**Fructose-bisphosphate aldolase (ALDOB) in Salmo salar**

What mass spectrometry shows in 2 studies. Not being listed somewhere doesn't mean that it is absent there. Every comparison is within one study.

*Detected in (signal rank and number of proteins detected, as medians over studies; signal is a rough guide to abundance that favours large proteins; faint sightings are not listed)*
skin mucus [rank 160 of 860 (1 study)]
pituitary gland [rank 2200 of 9400 (1 study)]
medulla oblongata [rank 2300 of 9100 (1 study)]
optic tectum [rank 2500 of 9400 (1 study)]
telencephalon [rank 2800 of 9700 (1 study)]
cerebellum [rank 3000 of 9300 (1 study)]